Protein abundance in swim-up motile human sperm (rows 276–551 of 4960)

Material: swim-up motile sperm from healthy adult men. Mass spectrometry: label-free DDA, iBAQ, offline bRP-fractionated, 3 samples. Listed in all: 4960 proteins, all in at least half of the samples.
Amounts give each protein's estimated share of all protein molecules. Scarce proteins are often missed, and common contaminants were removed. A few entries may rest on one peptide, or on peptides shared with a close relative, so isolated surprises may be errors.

rank,gene_name,protein_name,share (%),found_in
276,AKR1B1,Aldo-keto reductase family 1 member B1,0.062,3/3
277,CCT6A,T-complex protein 1 subunit zeta,0.062,3/3
278,COX7A2,"Cytochrome c oxidase subunit 7A2, mitochondrial",0.062,3/3
279,SOD2,"Superoxide dismutase [Mn], mitochondrial",0.062,3/3
280,PPIB,Peptidyl-prolyl cis-trans isomerase B,0.062,3/3
281,FTH1,Ferritin heavy chain,0.061,3/3
282,PTPA,Serine/threonine-protein phosphatase 2A activator,0.061,3/3
283,VDAC1,Non-selective voltage-gated ion channel VDAC1,0.061,3/3
284,RPLP0/RPLP0P6,Large ribosomal subunit protein uL10,0.06,3/3
285,RPL30,Large ribosomal subunit protein eL30,0.06,3/3
286,FNDC8,Fibronectin type III domain-containing protein 8,0.06,3/3
287,ELOB,Elongin-B,0.06,3/3
288,RPS9,Small ribosomal subunit protein uS4,0.06,3/3
289,SPATA6,Spermatogenesis-associated protein 6,0.059,3/3
290,TEKT1,Tektin-1,0.059,3/3
291,CD47,Leukocyte surface antigen CD47,0.059,3/3
292,UGP2,UTP--glucose-1-phosphate uridylyltransferase,0.059,3/3
293,RPL7A,Large ribosomal subunit protein eL8,0.059,3/3
294,ESD,S-formylglutathione hydrolase,0.058,3/3
295,AZU1,Azurocidin,0.058,3/3
296,ACTL9,Actin-like protein 9,0.058,3/3
297,GHITM,Growth hormone-inducible transmembrane protein,0.058,3/3
298,PATE3,Prostate and testis expressed protein 3,0.058,3/3
299,SPRYD7,SPRY domain-containing protein 7,0.058,3/3
300,UCHL3,Ubiquitin carboxyl-terminal hydrolase isozyme L3,0.058,3/3
301,GATD3,"Glutamine amidotransferase-like class 1 domain-containing protein 3, mitochondrial",0.057,3/3
302,LYRM4,LYR motif-containing protein 4,0.057,3/3
303,EFHC2,EF-hand domain-containing family member C2,0.057,3/3
304,RAB2B,Ras-related protein Rab-2B,0.057,3/3
305,SPEM3,Uncharacterized protein SPEM3,0.057,3/3
306,PSMA2,Proteasome subunit alpha type-2,0.056,3/3
307,TALDO1,Transaldolase,0.056,3/3
308,OAZ3,Ornithine decarboxylase antizyme 3,0.056,3/3
309,ECI1,"Enoyl-CoA delta isomerase 1, mitochondrial",0.056,3/3
310,TCP11,T-complex protein 11 homolog,0.056,3/3
311,ERLIN2,Erlin-2,0.056,3/3
312,STOM,Stomatin,0.056,3/3
313,TEKTL1,Tektin-like protein 1,0.056,3/3
314,WARS1,"Tryptophan--tRNA ligase, cytoplasmic",0.055,3/3
315,ECH1,"Delta(3,5)-Delta(2,4)-dienoyl-CoA isomerase, mitochondrial",0.055,3/3
316,SUN5,SUN domain-containing protein 5,0.055,3/3
317,SPAM1,Hyaluronidase PH-20,0.055,3/3
318,MPC1L,Mitochondrial pyruvate carrier 1-like protein,0.055,3/3
319,P3R3URF,PIK3R3 upstream open reading frame protein,0.055,3/3
320,PEBP4,Phosphatidylethanolamine-binding protein 4,0.055,3/3
321,RPL15,Large ribosomal subunit protein eL15,0.055,3/3
322,SPMIP5,Sperm-associated microtubule inner protein 5,0.054,3/3
323,AARSD1,Alanyl-tRNA editing protein Aarsd1,0.054,3/3
324,CIMIP2C,Ciliary microtubule inner protein 2C,0.054,3/3
325,RPS25,Small ribosomal subunit protein eS25,0.053,3/3
326,NMES1,Normal mucosa of esophagus-specific gene 1 protein,0.053,3/3
327,AHCY,Adenosylhomocysteinase,0.053,3/3
328,VARS1,Valine--tRNA ligase,0.053,3/3
329,CTSG,Cathepsin G,0.053,3/3
330,NPEPPS,Puromycin-sensitive aminopeptidase,0.053,3/3
331,PAICS,Bifunctional phosphoribosylaminoimidazole carboxylase/phosphoribosylaminoimidazole succinocarboxamide synthetase,0.053,3/3
332,CPVL,Probable serine carboxypeptidase CPVL,0.053,3/3
333,SLC25A11,Mitochondrial 2-oxoglutarate/malate carrier protein,0.052,3/3
334,PRKCSH,Glucosidase 2 subunit beta,0.052,3/3
335,RPS8,Small ribosomal subunit protein eS8,0.052,3/3
336,HVCN1,Voltage-gated hydrogen channel 1,0.052,3/3
337,TGM4,Protein-glutamine gamma-glutamyltransferase 4,0.051,3/3
338,DNPEP,Aspartyl aminopeptidase,0.051,3/3
339,HSPA8,Heat shock cognate 71 kDa protein,0.051,3/3
340,COX5B,"Cytochrome c oxidase subunit 5B, mitochondrial",0.051,3/3
341,SUCLA2,"Succinate--CoA ligase [ADP-forming] subunit beta, mitochondrial",0.051,3/3
342,EFHC1,EF-hand domain-containing protein 1,0.051,3/3
343,PTGES3,Prostaglandin E synthase 3,0.051,3/3
344,CCT6B,T-complex protein 1 subunit zeta-2,0.051,3/3
345,HYOU1,Hypoxia up-regulated protein 1,0.051,3/3
346,HSPA6,Heat shock 70 kDa protein 6,0.051,3/3
347,RPL32,Large ribosomal subunit protein eL32,0.051,3/3
348,DNAJB1,DnaJ homolog subfamily B member 1,0.051,3/3
349,ETFA,"Electron transfer flavoprotein subunit alpha, mitochondrial",0.05,3/3
350,VAT1,Synaptic vesicle membrane protein VAT-1 homolog,0.05,3/3
351,MPDU1,Mannose-P-dolichol utilization defect 1 protein,0.05,3/3
352,SPCS2,Signal peptidase complex subunit 2,0.05,3/3
353,ENKUR,Enkurin,0.05,3/3
354,SDHB,"Succinate dehydrogenase [ubiquinone] iron-sulfur subunit, mitochondrial",0.05,3/3
355,HSPA4L,Heat shock 70 kDa protein 4L,0.05,3/3
356,SYNJ2BP,Synaptojanin-2-binding protein,0.05,3/3
357,NME2,Nucleoside diphosphate kinase B,0.049,3/3
358,GLB1L,Beta-galactosidase-1-like protein,0.049,3/3
359,RSPH1,Radial spoke head 1 homolog,0.049,3/3
360,RAB1A,Ras-related protein Rab-1A,0.049,3/3
361,ECHS1,"Enoyl-CoA hydratase, mitochondrial",0.049,3/3
362,PCYT2,Ethanolamine-phosphate cytidylyltransferase,0.049,3/3
363,WFDC8,WAP four-disulfide core domain protein 8,0.049,3/3
364,SUCLG1,"Succinate--CoA ligase [ADP/GDP-forming] subunit alpha, mitochondrial",0.049,3/3
365,ACTR1A,Alpha-centractin,0.049,3/3
366,LMAN2,Vesicular integral-membrane protein VIP36,0.049,3/3
367,MICOS10,MICOS complex subunit MIC10,0.049,3/3
368,LYZL6,Lysozyme-like protein 6,0.049,3/3
369,RHOA,Transforming protein RhoA,0.048,3/3
370,SPMIP1,Protein SPMIP1,0.048,3/3
371,SPMIP10,Sperm-associated microtubule inner protein 10,0.048,3/3
372,RACK1,Small ribosomal subunit protein RACK1,0.048,3/3
373,RAE1,mRNA export factor RAE1,0.048,3/3
374,TMEM38B,Trimeric intracellular cation channel type B,0.047,3/3
375,RAC2,Ras-related C3 botulinum toxin substrate 2,0.047,3/3
376,CFAP126,Protein Flattop,0.047,3/3
377,SPAG6,Sperm-associated antigen 6,0.047,3/3
378,DNAJB13,DnaJ homolog subfamily B member 13,0.047,3/3
379,CPT2,"Carnitine O-palmitoyltransferase 2, mitochondrial",0.047,3/3
380,PDIA4,Protein disulfide-isomerase A4,0.047,3/3
381,UCHL1,Ubiquitin carboxyl-terminal hydrolase isozyme L1,0.047,3/3
382,ARSA,Arylsulfatase A,0.047,3/3
383,CRAT,Carnitine O-acetyltransferase,0.046,3/3
384,PGAM1,Phosphoglycerate mutase 1,0.046,3/3
385,CUTC,Copper homeostasis protein cutC homolog,0.046,3/3
386,ADH5,Alcohol dehydrogenase class-3,0.046,3/3
387,PDIA6,Protein disulfide-isomerase A6,0.046,3/3
388,LDHB,L-lactate dehydrogenase B chain,0.046,3/3
389,CFAP77,Cilia- and flagella-associated protein 77,0.045,3/3
390,ANXA3,Annexin A3,0.045,3/3
391,PGRMC2,Membrane-associated progesterone receptor component 2,0.045,3/3
392,RPL35,Large ribosomal subunit protein uL29,0.045,3/3
393,RBX1,E3 ubiquitin-protein ligase RBX1,0.045,3/3
394,CYLC1,Cylicin-1,0.045,3/3
395,SPMIP8,Sperm microtubule inner protein 8,0.045,3/3
396,PSMC2,26S proteasome regulatory subunit 7,0.045,3/3
397,RAB14,Ras-related protein Rab-14,0.044,3/3
398,HSD17B10,3-hydroxyacyl-CoA dehydrogenase type-2,0.044,3/3
399,ARL1,ADP-ribosylation factor-like protein 1,0.044,3/3
400,FAHD2A,"Oxaloacetate tautomerase FAHD2A, mitochondrial",0.044,3/3
401,SPCS3,Signal peptidase complex subunit 3,0.044,3/3
402,TKFC,Triokinase/FMN cyclase,0.044,3/3
403,PPP1CC,Serine/threonine-protein phosphatase PP1-gamma catalytic subunit,0.044,3/3
404,PSMD3,26S proteasome non-ATPase regulatory subunit 3,0.044,3/3
405,CYLC2,Cylicin-2,0.044,3/3
406,AQP7,Aquaporin-7,0.043,3/3
407,CSNK2A1/CSNK2A3,Casein kinase II subunit alpha,0.043,3/3
408,TMED10,Transmembrane emp24 domain-containing protein 10,0.043,3/3
409,DNAJA4,DnaJ homolog subfamily A member 4,0.043,3/3
410,DLST,"Dihydrolipoyllysine-residue succinyltransferase component of 2-oxoglutarate dehydrogenase complex, mitochondrial",0.043,3/3
411,MPO,Myeloperoxidase,0.043,3/3
412,RAB11B,Ras-related protein Rab-11B,0.043,3/3
413,CAPZA3,F-actin-capping protein subunit alpha-3,0.042,3/3
414,TFAM,"Transcription factor A, mitochondrial",0.042,3/3
415,NIT1,Deaminated glutathione amidase,0.042,3/3
416,GARIN4,Golgi-associated RAB2 interactor protein 4,0.042,3/3
417,PHB1,Prohibitin 1,0.042,3/3
418,DCDC2C,Doublecortin domain-containing protein 2C,0.042,3/3
419,APMAP,Adipocyte plasma membrane-associated protein,0.042,3/3
420,DIABLO,Diablo IAP-binding mitochondrial protein,0.042,3/3
421,RPL27,Large ribosomal subunit protein eL27,0.042,3/3
422,NSF,Vesicle-fusing ATPase,0.041,3/3
423,TEX50,Testis-expressed protein 50,0.041,3/3
424,HIBADH,"3-hydroxyisobutyrate dehydrogenase, mitochondrial",0.041,3/3
425,KARS1,Lysine--tRNA ligase,0.041,3/3
426,MSMB,Beta-microseminoprotein,0.041,3/3
427,IDH3A,"Isocitrate dehydrogenase [NAD] subunit alpha, mitochondrial",0.041,3/3
428,RPS16,Small ribosomal subunit protein uS9,0.041,3/3
429,PSMA7,Proteasome subunit alpha type-7,0.041,3/3
430,CIMAP1B,Ciliary microtubule associated protein 1B,0.04,3/3
431,KGD4,Alpha-ketoglutarate dehydrogenase component 4,0.04,3/3
432,REEP6,Receptor expression-enhancing protein 6,0.04,3/3
433,CA4,Carbonic anhydrase 4,0.04,3/3
434,MYDGF,Myeloid-derived growth factor,0.04,3/3
435,TPP2,Tripeptidyl-peptidase 2,0.04,3/3
436,ROPN1B,Ropporin-1B,0.04,3/3
437,KPNA2,Importin subunit alpha-1,0.04,3/3
438,LZTFL1,Leucine zipper transcription factor-like protein 1,0.04,3/3
439,SPATA31F3,Protein SPATA31F3,0.039,3/3
440,CCDC200,Coiled-coil domain-containing protein 200,0.039,3/3
441,TSPAN16,Tetraspanin-16,0.039,3/3
442,ANXA5,Annexin A5,0.039,3/3
443,ATP5IF1,"ATPase inhibitor, mitochondrial",0.039,3/3
444,ACE,Angiotensin-converting enzyme,0.039,3/3
445,ELSPBP1,Epididymal sperm-binding protein 1,0.039,2/3
446,DCXR,L-xylulose reductase,0.039,3/3
447,BPNT1,"3'(2'),5'-bisphosphate nucleotidase 1",0.039,3/3
448,NME7,Nucleoside diphosphate kinase homolog 7,0.039,3/3
449,CPT1B,"Carnitine O-palmitoyltransferase 1, muscle isoform",0.039,3/3
450,LYZ,Lysozyme C,0.039,3/3
451,FASN,Fatty acid synthase,0.038,3/3
452,TMEM126A,Transmembrane protein 126A,0.038,3/3
453,ATP5PB,"ATP synthase peripheral stalk subunit b, mitochondrial",0.038,3/3
454,REEP5,Receptor expression-enhancing protein 5,0.038,3/3
455,PGP,Glycerol-3-phosphate phosphatase,0.038,3/3
456,H2BC21/H2BC3/H2BC17/…,Histone H2B type 2-E,0.038,3/3
457,HMGB4,High mobility group protein B4,0.038,3/3
458,RAD23B,UV excision repair protein RAD23 homolog B,0.038,3/3
459,ROPN1L,Ropporin-1-like protein,0.038,3/3
460,RAB6A,Ras-related protein Rab-6A,0.038,3/3
461,BAG5,BAG family molecular chaperone regulator 5,0.038,3/3
462,PATE2,Prostate and testis expressed protein 2,0.037,3/3
463,RPSA,Small ribosomal subunit protein uS2,0.037,3/3
464,CAP1,Adenylyl cyclase-associated protein 1,0.037,3/3
465,MYG1,MYG1 exonuclease,0.037,3/3
466,CLTC,Clathrin heavy chain 1,0.037,3/3
467,RNH1,Ribonuclease inhibitor,0.037,3/3
468,P4HB,Protein disulfide-isomerase,0.037,3/3
469,IZUMO2,Izumo sperm-egg fusion protein 2,0.037,3/3
470,EIF5A/EIF5AL1,Eukaryotic translation initiation factor 5A-1,0.037,3/3
471,EIF4A1,Eukaryotic initiation factor 4A-I,0.037,3/3
472,PSMD4,26S proteasome non-ATPase regulatory subunit 4,0.037,3/3
473,ERP44,Endoplasmic reticulum resident protein 44,0.036,3/3
474,RPS3,Small ribosomal subunit protein uS3,0.036,3/3
475,PSMD2,26S proteasome non-ATPase regulatory subunit 2,0.036,3/3
476,ATP5MF,"ATP synthase F(0) complex subunit f, mitochondrial",0.036,3/3
477,MYCBP,c-Myc-binding protein,0.036,3/3
478,PMFBP1,Polyamine-modulated factor 1-binding protein 1,0.036,3/3
479,PGK1,Phosphoglycerate kinase 1,0.036,3/3
480,PLIN3,Perilipin-3,0.036,3/3
481,DSTN,Destrin,0.036,3/3
482,CUL3,Cullin-3,0.036,3/3
483,SEPTIN12,Septin-12,0.036,3/3
484,PSMC5,26S proteasome regulatory subunit 8,0.036,3/3
485,PDHX,"Pyruvate dehydrogenase protein X component, mitochondrial",0.036,3/3
486,PHGDH,D-3-phosphoglycerate dehydrogenase,0.035,3/3
487,DPEP3,Dipeptidase 3,0.035,3/3
488,ATP2B4,Plasma membrane calcium-transporting ATPase 4,0.035,3/3
489,SPCS1,Signal peptidase complex subunit 1,0.035,3/3
490,XPO7,Exportin-7,0.035,3/3
491,COX5A,"Cytochrome c oxidase subunit 5A, mitochondrial",0.035,3/3
492,GDI1,Rab GDP dissociation inhibitor alpha,0.035,3/3
493,CZIB,CXXC motif containing zinc binding protein,0.035,3/3
494,SPATA19,"Spermatogenesis-associated protein 19, mitochondrial",0.035,3/3
495,UQCRFS1/UQCRFS1P1,"Cytochrome b-c1 complex subunit Rieske, mitochondrial",0.035,3/3
496,SDHC,"Succinate dehydrogenase cytochrome b560 subunit, mitochondrial",0.035,2/3
497,NUP155,Nuclear pore complex protein Nup155,0.035,3/3
498,PSMD11,26S proteasome non-ATPase regulatory subunit 11,0.035,3/3
499,ATP5F1D,"ATP synthase F(1) complex subunit delta, mitochondrial",0.034,3/3
500,FKBP4,Peptidyl-prolyl cis-trans isomerase FKBP4,0.034,3/3
501,RPL12,Large ribosomal subunit protein uL11,0.034,3/3
502,STIP1,Stress-induced-phosphoprotein 1,0.034,3/3
503,RPL13,Large ribosomal subunit protein eL13,0.034,3/3
504,CD55,Complement decay-accelerating factor,0.034,3/3
505,ACP1,Low molecular weight phosphotyrosine protein phosphatase,0.034,3/3
506,TSSK2,Testis-specific serine/threonine-protein kinase 2,0.034,3/3
507,GANAB,Neutral alpha-glucosidase AB,0.034,3/3
508,ACSBG2,Long-chain-fatty-acid--CoA ligase ACSBG2,0.034,3/3
509,CLIC1,Chloride intracellular channel protein 1,0.034,3/3
510,PA2G4,Proliferation-associated protein 2G4,0.034,3/3
511,EIF6,Eukaryotic translation initiation factor 6,0.034,3/3
512,DYNLRB2,Dynein light chain roadblock-type 2,0.033,3/3
513,RPL14,Large ribosomal subunit protein eL14,0.033,3/3
514,RSPH6A,Radial spoke head protein 6 homolog A,0.033,3/3
515,PHB2,Prohibitin-2,0.033,3/3
516,PAFAH1B1,Platelet-activating factor acetylhydrolase IB subunit beta,0.033,3/3
517,SAR1B,Small COPII coat GTPase SAR1B,0.033,3/3
518,MPST,3-mercaptopyruvate sulfurtransferase,0.033,3/3
519,RPL22,Large ribosomal subunit protein eL22,0.033,3/3
520,ERP29,Endoplasmic reticulum resident protein 29,0.033,3/3
521,PSMD6,26S proteasome non-ATPase regulatory subunit 6,0.033,3/3
522,PRSS37,Probable inactive serine protease 37,0.033,3/3
523,LACTB2,Endoribonuclease LACTB2,0.033,3/3
524,TUBB8/TUBB8B,Tubulin beta-8 chain,0.032,3/3
525,IDH3B,"Isocitrate dehydrogenase [NAD] subunit beta, mitochondrial",0.032,3/3
526,SERPINB1,Leukocyte elastase inhibitor,0.032,3/3
527,RPS18,Small ribosomal subunit protein uS13,0.032,3/3
528,SPATA31F1,Protein SPATA31F1,0.032,3/3
529,OTUB2,Ubiquitin thioesterase OTUB2,0.032,3/3
530,DEFB126,Beta-defensin 126,0.032,3/3
531,TEKTIP1,Tektin bundle-interacting protein 1,0.032,3/3
532,TSBP1,Testis-expressed basic protein 1,0.032,3/3
533,OGDH,2-oxoglutarate dehydrogenase complex component E1,0.032,3/3
534,RPL18A,Large ribosomal subunit protein eL20,0.032,3/3
535,CANX,Calnexin,0.032,3/3
536,PTPMT1,Phosphatidylglycerophosphatase and protein-tyrosine phosphatase 1,0.032,3/3
537,RPL10A,Large ribosomal subunit protein uL1,0.032,3/3
538,PSMD8,26S proteasome non-ATPase regulatory subunit 8,0.032,3/3
539,GABARAP/GABARAPL1,Gamma-aminobutyric acid receptor-associated protein,0.032,3/3
540,RPS6,Small ribosomal subunit protein eS6,0.032,3/3
541,RAB5C,Ras-related protein Rab-5C,0.032,3/3
542,RPS12,Small ribosomal subunit protein eS12,0.032,3/3
543,WBP2NL,Postacrosomal sheath WW domain-binding protein,0.031,3/3
544,AP2S1,AP-2 complex subunit sigma,0.031,3/3
545,PRDX2,Peroxiredoxin-2,0.031,3/3
546,TKT,Transketolase,0.031,3/3
547,PSMD1,26S proteasome non-ATPase regulatory subunit 1,0.031,3/3
548,ACYP1,Acylphosphatase-1,0.031,3/3
549,UQCRH,"Cytochrome b-c1 complex subunit 6, mitochondrial",0.031,2/3
550,TP53TG5,TP53-target gene 5 protein,0.031,3/3
551,CT83,Kita-kyushu lung cancer antigen 1,0.031,3/3